**Bpifa3, BPI fold-containing family A member 3 in Mus musculus**

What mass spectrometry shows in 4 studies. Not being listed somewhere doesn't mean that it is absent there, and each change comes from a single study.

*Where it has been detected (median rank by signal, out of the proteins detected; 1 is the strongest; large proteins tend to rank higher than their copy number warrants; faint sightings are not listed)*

left ventricle  no. 2300 of 5000 (2 studies, 1600 to 3000)
testis  no. 4200 of 8400 (1 study)

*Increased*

kidney of C57BL/6J mice; 4 weeks vs 1 week of age: 1.6× (n=10)